**Gallus gallus ESYT2, Uncharacterized protein**

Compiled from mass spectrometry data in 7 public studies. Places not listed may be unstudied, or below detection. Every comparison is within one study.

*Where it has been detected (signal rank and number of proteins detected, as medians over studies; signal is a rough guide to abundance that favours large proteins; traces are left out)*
- embryonic fibroblasts [#140 of 2300 (1 study)]
- bursa of Fabricius (Gallus gallus with Reticuloendotheliosis virus) [#770 of 5600 (1 study)]
- chondrogenic micromass culture [#1100 of 5900 (1 study)]
- liver [#1000 of 5300 (1 study)]
- midbrain [#3400 of 5800 (1 study)]
- brain [#3600 of 6300 (1 study)]

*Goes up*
- chondrogenic micromass cultures from chicken embryonic limb bud chondroprogenitor cells | day 15 vs day 1 of chondrogenic culture | 2.6x (n=3)
- chondrogenic micromass cultures from chicken embryonic limb bud chondroprogenitor cells | day 6 vs day 1 of chondrogenic culture | 1.8x (n=3)

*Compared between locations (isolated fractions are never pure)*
- Gallus gallus embryo cells | migrasomes (collagen) vs cell body | 1.4x higher (n=3)